== Trbc1 – T-cell receptor beta-1 chain C region in Mus musculus ==

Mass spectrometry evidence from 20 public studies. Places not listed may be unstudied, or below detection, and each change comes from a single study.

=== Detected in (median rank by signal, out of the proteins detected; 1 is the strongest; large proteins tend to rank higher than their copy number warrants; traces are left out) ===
CD8+ T cells | no. 1500 of 5800 (4 studies, 1000 to 3500)
CD4+ T cells | no. 1700 of 6300 (8 studies, middle half 1000 to 1900)
naive CD4+ T cells | no. 1200 of 3100 (1 study)
T cells | no. 1600 of 5100 (2 studies, 800 to 2500)
Th2 cells | no. 2100 of 7100 (1 study)
spleen T cells | no. 1800 of 3300 (1 study)
lymph node T cells | no. 3500 of 7000 (1 study)

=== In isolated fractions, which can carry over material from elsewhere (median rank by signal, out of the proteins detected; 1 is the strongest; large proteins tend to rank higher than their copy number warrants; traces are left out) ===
induced regulatory T cells, cell surface | no. 140 of 2400 (1 study)

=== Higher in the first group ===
4 weeks vs 1 week of age — spleen of C57BL/6J mice — 1.9-fold (n=10)

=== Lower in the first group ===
24 h anti-CD3/CD28 activation vs resting, wild type — naive CD4 T cells sorted from lymph nodes of mice — 2.6-fold (n=3)
CD3/CD28 activation for 48 h vs non-stimulated, empty vector — primary CD4+ T cells from mice transduced with an empty vector — 2-fold (n=4)
24 h activation with anti-CD3/CD28 vs resting, young mice — naive CD4+ T cells purified from spleens of mice — 1.8-fold (n=3)